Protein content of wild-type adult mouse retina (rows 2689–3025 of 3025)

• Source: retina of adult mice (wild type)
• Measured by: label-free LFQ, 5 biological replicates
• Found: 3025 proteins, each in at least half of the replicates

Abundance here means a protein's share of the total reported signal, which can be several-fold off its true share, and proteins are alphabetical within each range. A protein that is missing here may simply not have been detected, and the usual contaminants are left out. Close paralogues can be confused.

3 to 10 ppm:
A2m (Alpha-2-macroglobulin-P); Abcf3 (ATP-binding cassette sub-family F member 3); Acot9/Acot10 (Acyl-coenzyme A thioesterase 9, mitochondrial); Acsf3 (Malonate--CoA ligase ACSF3, mitochondrial); Acss2 (Acetyl-coenzyme A synthetase, cytoplasmic); Actl6b (Actin-like protein 6B); Adar (Double-stranded RNA-specific adenosine deaminase); Agfg2 (Arf-GAP domain and FG repeat-containing protein 2); Akap10 (A-kinase anchor protein 10, mitochondrial); Akt3 (RAC-gamma serine/threonine-protein kinase); Alpl (Alkaline phosphatase, tissue-nonspecific isozyme); Ap3s1 (AP-3 complex subunit sigma-1); Apba1 (Amyloid-beta A4 precursor protein-binding family A member 1); Aqp1 (Aquaporin-1); Arhgap26 (Rho GTPase-activating protein 26); Arhgef12 (Rho guanine nucleotide exchange factor 12); Armc10 (Armadillo repeat-containing protein 10); Armt1 (Damage-control phosphatase ARMT1); Ash2l (Set1/Ash2 histone methyltransferase complex subunit ASH2); Asph (Aspartyl/asparaginyl beta-hydroxylase); Aspscr1 (Tether containing UBX domain for GLUT4); Atl1 (Atlastin-1); Atl2 (Atlastin-2); Atp8a2 (Phospholipid-transporting ATPase IB); Atxn1 (Ataxin-1); Bcap29 (B-cell receptor-associated protein 29); Bcas3 (BCAS3 microtubule associated cell migration factor); Bnip3 (BCL2/adenovirus E1B 19 kDa protein-interacting protein 3).
Bod1l (Biorientation of chromosomes in cell division protein 1-like 1); Borcs5 (BLOC-1-related complex subunit 5); Brd4 (Bromodomain-containing protein 4); Brsk2 (Serine/threonine-protein kinase BRSK2); Ca3 (Carbonic anhydrase 3); Cab39 (Calcium-binding protein 39); Camk4 (Calcium/calmodulin-dependent protein kinase type IV); Camkk1 (Calcium/calmodulin-dependent protein kinase kinase 1); Camlg (Guided entry of tail-anchored proteins factor CAMLG); Cc2d1a (Coiled-coil and C2 domain-containing protein 1A); Ccdc127 (Coiled-coil domain-containing protein 127); Ccdc22 (Coiled-coil domain-containing protein 22); Ccdc51 (Mitochondrial potassium channel); Cdk9 (Cyclin-dependent kinase 9); Ces1c (Carboxylesterase 1C); Chid1 (Chitinase domain-containing protein 1); Chmp3 (Charged multivesicular body protein 3); Cisd2 (CDGSH iron-sulfur domain-containing protein 2); Clpx (ATP-dependent clpX-like chaperone, mitochondrial); Clstn1 (Calsyntenin-1); Clybl (Citramalyl-CoA lyase, mitochondrial); Cnot1 (CCR4-NOT transcription complex subunit 1); Cnot3 (CCR4-NOT transcription complex subunit 3); Col4a1 (Collagen alpha-1(IV) chain); Commd9 (COMM domain-containing protein 9); Cops9 (COP9 signalosome complex subunit 9); Coq6 (Ubiquinone biosynthesis monooxygenase COQ6, mitochondrial); Cox20 (Cytochrome c oxidase assembly protein COX20, mitochondrial).
Cpne3 (Copine-3); Cript (Cysteine-rich PDZ-binding protein); Crnkl1 (Crooked neck-like protein 1); Crygd/Crygf/Cryge (Gamma-crystallin D); Cryzl1 (Quinone oxidoreductase-like protein 1); Csdc2 (Cold shock domain-containing protein C2); Csk/Matk (Tyrosine-protein kinase CSK); Csnk1a1 (Casein kinase I isoform alpha); Ctdp1 (RNA polymerase II subunit A C-terminal domain phosphatase); Cyth2 (Cytohesin-2); D8Ertd738e (Leydig cell tumor 10 kDa protein homolog); Dab2ip (Disabled homolog 2-interacting protein); Dbt (Lipoamide acyltransferase component of branched-chain alpha-keto acid dehydrogenase complex, mitochondrial); Dcaf1 (DDB1- and CUL4-associated factor 1); Ddx18 (ATP-dependent RNA helicase DDX18); Ddx3y (ATP-dependent RNA helicase DDX3Y); Ddx50 (ATP-dependent RNA helicase DDX50); Ddx55 (ATP-dependent RNA helicase DDX55); Derpc (Decreased expression in renal and prostate cancer protein); Dhps (Deoxyhypusine synthase); Dhrs13 (Dehydrogenase/reductase SDR family member 13); Dhrs7 (Dehydrogenase/reductase SDR family member 7); Dmap1 (DNA methyltransferase 1-associated protein 1); Dnaja4 (DnaJ homolog subfamily A member 4); Dnajc17 (DnaJ homolog subfamily C member 17); Dnajc2 (DnaJ homolog subfamily C member 2); Dnmt3a (DNA (cytosine-5)-methyltransferase 3A); Dnttip2 (Deoxynucleotidyltransferase terminal-interacting protein 2).
Drg2 (Developmentally-regulated GTP-binding protein 2); Dtnb (Dystrobrevin beta); Dtymk (Thymidylate kinase); Dyrk1a (Dual specificity tyrosine-phosphorylation-regulated kinase 1A); Eef1e1 (Eukaryotic translation elongation factor 1 epsilon-1); Eif1a (Eukaryotic translation initiation factor 1A); Eif2b2 (Translation initiation factor eIF2B subunit beta); Eif3l (Eukaryotic translation initiation factor 3 subunit L); Eif4ebp2 (Eukaryotic translation initiation factor 4E-binding protein 2); Elfn2 (Protein phosphatase 1 regulatory subunit 29); Elmod1 (ELMO domain-containing protein 1); Elmod2 (ELMO domain-containing protein 2); Eloa (Elongin-A); Epha4 (Ephrin type-A receptor 4); Erbin (Erbin); Erc1 (ELKS/Rab6-interacting/CAST family member 1); Erich5 (Glutamate-rich protein 5); Esrrb (Steroid hormone receptor ERR2); Esyt1 (Extended synaptotagmin-1); Etnppl (Ethanolamine-phosphate phospho-lyase); Exoc4 (Exocyst complex component 4); Exosc1 (Exosome complex component CSL4); Exosc2 (Exosome complex component RRP4); Exosc7 (Exosome complex exonuclease RRP42); Exosc8 (Exosome complex component RRP43); Exosc9 (Exosome complex component RRP45); F8a1 (40-kDa huntingtin-associated protein); Fam177a1 (Protein FAM177A1).
Fam241b (Protein FAM241B); Farp1 (FERM, ARHGEF and pleckstrin domain-containing protein 1); Frmd5 (FERM domain-containing protein 5); Fsd1l (FSD1-like protein); Gabrg2 (Gamma-aminobutyric acid receptor subunit gamma-2); Gatd1 (Glutamine amidotransferase-like class 1 domain-containing protein 1); Gbp2 (Guanylate-binding protein 2); Get4 (Golgi to ER traffic protein 4 homolog); Ghitm (Growth hormone-inducible transmembrane protein); Glmn (Glomulin); Glra3 (Glycine receptor subunit alpha-3); Gmeb2 (Glucocorticoid modulatory element-binding protein 2); Gnpda2 (Glucosamine-6-phosphate deaminase 2); Golph3 (Golgi phosphoprotein 3); Gpalpp1 (GPALPP motifs-containing protein 1); Gstm7 (Glutathione S-transferase Mu 7); Gtf2e2 (General transcription factor IIE subunit 2); Hap1 (Huntingtin-associated protein 1); Hccs (Holocytochrome c-type synthase); Hdac11 (Histone deacetylase 11); Hectd1 (E3 ubiquitin-protein ligase HECTD1); Higd1a (HIG1 domain family member 1A, mitochondrial); Hint3 (Adenosine 5'-monophosphoramidase HINT3); Hirip3 (HIRA-interacting protein 3); Hmgn3 (High mobility group nucleosome-binding domain-containing protein 3); Hscb (Iron-sulfur cluster co-chaperone protein HscB); Hspb1 (Heat shock protein beta-1); Htt (Huntingtin).
Hypk (Huntingtin-interacting protein K); Ifit3 (Interferon-induced protein with tetratricopeptide repeats 3); Inf2 (Inverted formin-2); Irf2bp1 (Interferon regulatory factor 2-binding protein 1); Isy1 (Pre-mRNA-splicing factor ISY1 homolog); Itsn2 (Intersectin-2); Kctd16 (BTB/POZ domain-containing protein KCTD16); Kiaa1549 (UPF0606 protein KIAA1549); Kifbp (KIF-binding protein); Kmt5c (Histone-lysine N-methyltransferase KMT5C); Lama2 (Laminin subunit alpha-2); Lamp2 (Lysosome-associated membrane glycoprotein 2); Lamtor2 (Ragulator complex protein LAMTOR2); Limch1 (LIM and calponin homology domains-containing protein 1); Llgl1 (Lethal(2) giant larvae protein homolog 1); Llgl2 (LLGL scribble cell polarity complex component 2); Lpcat1 (Lysophosphatidylcholine acyltransferase 1); Lpgat1 (Acyl-CoA:lysophosphatidylglycerol acyltransferase 1); Lrrc57 (Leucine-rich repeat-containing protein 57); Map7d2 (MAP7 domain-containing protein 2); Mapk10 (Mitogen-activated protein kinase 10); Mapk8ip3 (C-Jun-amino-terminal kinase-interacting protein 3); Marchf5 (E3 ubiquitin-protein ligase MARCHF5); Marcksl1 (MARCKS-related protein); Mark2 (Serine/threonine-protein kinase MARK2); Maz (Myc-associated zinc finger protein); Mbd3 (Methyl-CpG-binding domain protein 3); Mccc2 (Methylcrotonoyl-CoA carboxylase beta chain, mitochondrial).
Mllt11 (Protein AF1q); Morf4l2 (Mortality factor 4-like protein 2); Mpp3 (MAGUK p55 subfamily member 3); Mras (Ras-related protein M-Ras); Mrpl45 (Large ribosomal subunit protein mL45); Mrpl49 (Large ribosomal subunit protein mL49); Mrps15 (Small ribosomal subunit protein uS15m); Mrps26 (Small ribosomal subunit protein mS26); Mylk (Myosin light chain kinase, smooth muscle); Naa15 (N-alpha-acetyltransferase 15, NatA auxiliary subunit); Ncbp1 (Nuclear cap-binding protein subunit 1); Ncor2 (Nuclear receptor corepressor 2); Nfix (Nuclear factor 1 X-type); Nherf2 (Na(+)/H(+) exchange regulatory cofactor NHE-RF2); Nubpl (Iron-sulfur cluster transfer protein NUBPL); Nup50 (Nuclear pore complex protein Nup50); Nup54 (Nuclear pore complex protein Nup54); Ocrl (Inositol polyphosphate 5-phosphatase OCRL); Opn1sw (Short-wave-sensitive opsin 1); Osbpl8 (Oxysterol-binding protein-related protein 8); Pacs2 (Phosphofurin acidic cluster sorting protein 2); Paip1 (Polyadenylate-binding protein-interacting protein 1); Pcbd2 (Pterin-4-alpha-carbinolamine dehydratase 2); Pcdhga4 (Protocadherin gamma-A4); Pcyox1l (Prenylcysteine oxidase 1-like); Pdlim4 (PDZ and LIM domain protein 4); Pdpk1 (3-phosphoinositide-dependent protein kinase 1); Pes1 (Pescadillo homolog).
Pgm2 (Phosphopentomutase); Phf1 (PHD finger protein 1); Phf5a (PHD finger-like domain-containing protein 5A); Phip (PH-interacting protein); Pih1d1 (PIH1 domain-containing protein 1); Plcb3 (1-phosphatidylinositol 4,5-bisphosphate phosphodiesterase beta-3); Pnp (Purine nucleoside phosphorylase); Podxl (Podocalyxin); Pogz (Pogo transposable element with ZNF domain); Pold3 (DNA polymerase delta subunit 3); Polr2f (DNA-directed RNA polymerases I, II, and III subunit RPABC2); Ppdpf (Pancreatic progenitor cell differentiation and proliferation factor); Ppih (Peptidyl-prolyl cis-trans isomerase H); Ppp1r10 (Serine/threonine-protein phosphatase 1 regulatory subunit 10); Ppp1r1b (Protein phosphatase 1 regulatory subunit 1B); Prox1 (Prospero homeobox protein 1); Prpf40b (Pre-mRNA-processing factor 40 homolog B); Psmg1 (Proteasome assembly chaperone 1); Ptgds (Prostaglandin-H2 D-isomerase); Ptpmt1 (Phosphatidylglycerophosphatase and protein-tyrosine phosphatase 1); Ptprf (Receptor-type tyrosine-protein phosphatase F); Pygl (Glycogen phosphorylase, liver form); Q8K039 (Uncharacterized protein KIAA1143 homolog); Q8VCE4 (Uncharacterized protein C9orf40 homolog); Q91V76 (Ester hydrolase C11orf54 homolog); Q922M7 (Ashwin); Qrich1 (Transcriptional regulator QRICH1); Rab27b (Ras-related protein Rab-27B).
Rab39b (Ras-related protein Rab-39B); Rabl6 (Rab-like protein 6); Ralgapb (Ral GTPase-activating protein subunit beta); Ranbp9 (Ran-binding protein 9); Rbpms2 (RNA-binding protein with multiple splicing 2); Rd3 (Protein RD3); Rdh11 (Retinol dehydrogenase 11); Rdh13 (Retinol dehydrogenase 13); Rer1 (Protein RER1); Rfc1 (Replication factor C subunit 1); Rhog (Rho-related GTP-binding protein RhoG); Rilpl1 (RILP-like protein 1); Rnf7 (RING-box protein 2); Rorb (Nuclear receptor ROR-beta); Rp1 (Oxygen-regulated protein 1); Rpa2 (Replication protein A 32 kDa subunit); Rps6ka3 (Ribosomal protein S6 kinase alpha-3); Rtbdn (Retbindin); Rwdd1 (RWD domain-containing protein 1); Rybp (RING1 and YY1-binding protein); Ryr3 (Ryanodine receptor 3); S100a11 (Protein S100-A11); S100b (Protein S100-B); Safb2 (Scaffold attachment factor B2); Samd14 (Sterile alpha motif domain-containing protein 14); Sar1b (Small COPII coat GTPase SAR1B); Sbf1 (Myotubularin-related protein 5); Scrib (Protein scribble homolog).
Sephs2 (Selenide, water dikinase 2); Slc16a3 (Monocarboxylate transporter 4); Slc25a23 (Mitochondrial adenyl nucleotide antiporter SLC25A23); Slc6a17 (Sodium-dependent neutral amino acid transporter SLC6A17); Slc7a14 (Solute carrier family 7 member 14); Slc7a6os (Probable RNA polymerase II nuclear localization protein SLC7A6OS); Smpd3 (Sphingomyelin phosphodiesterase 3); Sp4 (Transcription factor Sp4); Spin1 (Spindlin-1); Ssr4 (Translocon-associated protein subunit delta); Stard7 (StAR-related lipid transfer protein 7, mitochondrial); Stat5b (Signal transducer and activator of transcription 5B); Stim1 (Stromal interaction molecule 1); Stom (Stomatin); Stx4 (Syntaxin-4); Stx6 (Syntaxin-6); Stxbp3 (Syntaxin-binding protein 3); Sumo3 (Small ubiquitin-related modifier 3); Surf1 (Surfeit locus protein 1); Surf4 (Surfeit locus protein 4); Taf6 (Transcription initiation factor TFIID subunit 6); Tagln (Transgelin); Tas2r113 (Taste receptor type 2 member 113); Tax1bp3 (Tax1-binding protein 3); Tbcel (Tubulin-specific chaperone cofactor E-like protein); Thap11 (THAP domain-containing protein 11); Thnsl1 (Threonine synthase-like 1); Thoc2 (THO complex subunit 2).
Thsd7a (Thrombospondin type-1 domain-containing protein 7A); Timm17b (Mitochondrial import inner membrane translocase subunit Tim17-B); Timm29 (Mitochondrial import inner membrane translocase subunit Tim29); Tmcc2 (Transmembrane and coiled-coil domains protein 2); Tmem126a (Transmembrane protein 126A); Tmod3 (Tropomodulin-3); Tmub1 (Transmembrane and ubiquitin-like domain-containing protein 1); Tnik (Traf2 and NCK-interacting protein kinase); Tomm6 (Mitochondrial import receptor subunit TOM6 homolog); Tox3/Tox4/Tox (TOX high mobility group box family member 3); Tp53bp1 (TP53-binding protein 1); Tp53rkb (EKC/KEOPS complex subunit Tp53rkb); Tssc4 (U5 small nuclear ribonucleoprotein TSSC4); Ttc33 (Tetratricopeptide repeat protein 33); Ube4b (Ubiquitin conjugation factor E4 B); Ubl5 (Ubiquitin-like protein 5); Uqcc3 (Ubiquinol-cytochrome-c reductase complex assembly factor 3); Vps16 (Vacuolar protein sorting-associated protein 16 homolog); Vps37b (Vacuolar protein sorting-associated protein 37B); Wdr44 (WD repeat-containing protein 44); Wdr82 (WD repeat-containing protein 82); Wipi2 (WD repeat domain phosphoinositide-interacting protein 2); Xrcc1 (DNA repair protein XRCC1); Yaf2 (YY1-associated factor 2); Zc2hc1a (Zinc finger C2HC domain-containing protein 1A); Zc3h13 (Zinc finger CCCH domain-containing protein 13); Zmat2 (Zinc finger matrin-type protein 2); Znf706 (Zinc finger protein 706).
Znrd2 (Protein ZNRD2).

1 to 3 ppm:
Aida (Axin interactor, dorsalization-associated protein); Akt1s1 (Proline-rich AKT1 substrate 1); Ankrd17 (Ankyrin repeat domain-containing protein 17); Ano8 (Anoctamin-8); Apc (Adenomatous polyposis coli protein); Arf4 (ADP-ribosylation factor 4); Bccip (BRCA2 and CDKN1A-interacting protein); Cep170b (Centrosomal protein of 170 kDa protein B); Cuedc2 (CUE domain-containing protein 2); Cwf19l2 (CWF19-like protein 2); Dnajb12 (DnaJ homolog subfamily B member 12); Elac2 (Zinc phosphodiesterase ELAC protein 2); H2ax (Histone H2AX); Hax1 (HCLS1-associated protein X-1); Hmga2 (High mobility group protein HMGI-C); Mb (Myoglobin); Nipbl (Nipped-B-like protein); Plekha1 (Pleckstrin homology domain-containing family A member 1); Q8WUR0 (Protein C19orf12 homolog); Q9CPS8 (Small membrane A-kinase anchor protein); Rbmx2 (RNA-binding motif protein, X-linked 2); Rock1 (Rho-associated protein kinase 1); Rpp30 (Ribonuclease P protein subunit p30); Rrp1b (Ribosomal RNA processing protein 1 homolog B); Shfl (Shiftless antiviral inhibitor of ribosomal frameshifting protein homolog).
Snap29 (Synaptosomal-associated protein 29); Spock2 (Testican-2); Tnrc6b (Trinucleotide repeat-containing gene 6B protein).